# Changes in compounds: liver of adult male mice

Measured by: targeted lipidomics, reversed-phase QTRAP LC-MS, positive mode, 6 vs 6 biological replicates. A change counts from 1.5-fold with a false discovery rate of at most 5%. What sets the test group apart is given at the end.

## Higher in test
Compound,Fold,Consistent replicates
HexCer 18:1;O2/22:0,3.5-fold,6/6
HexCer 18:1;O2/20:0,3.3-fold,6/6
HexCer 18:1;O2/24:1,2.7-fold,6/6
HexCer 18:1;O2/24:0,2.2-fold,6/6
DG 18:0_22:6,2-fold,6/6

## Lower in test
Name,Fold,Consistent replicates
CE 20:4,2.5-fold,6/6
TG 20:4_30:1,2.2-fold,6/6
TG 16:0_36:6,2-fold,6/6
TG 20:4_28:0,2-fold,6/6
TG 18:3_36:5,1.9-fold,6/6
TG 20:4_30:2,1.9-fold,6/6
TG 20:4_36:5,1.8-fold,6/6
TG 18:3_38:6,1.8-fold,6/6
TG 16:0_30:3,1.8-fold,6/6
TG 18:3_33:0,1.8-fold,6/6
TG 20:4_33:2,1.6-fold,6/6
TG 20:4_38:6,1.6-fold,6/6
TG 18:2_36:6,1.6-fold,6/6
TG 18:3_33:2,1.5-fold,6/6
TG 20:4_36:4,1.5-fold,6/6

The comparison: acute 5% CCl4 vs olive oil control. A single dose of carbon tetrachloride (CCl4) causes acute centrilobular liver necrosis through radicals formed by cytochrome P450 2E1. Male mice were given olive oil vehicle repeatedly for four weeks and then a 5% CCl4 solution in olive oil as their final intraperitoneal injection. Controls received olive oil only. Livers were sampled 24 hours later and analysed by targeted LC-MS in positive ion mode.

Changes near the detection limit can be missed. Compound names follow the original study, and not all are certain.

Hexosylceramides with 20:0 to 24:1 chains rise two- to three-and-a-half-fold. Cholesteryl arachidonate and a series of polyunsaturated triacylglycerols fall.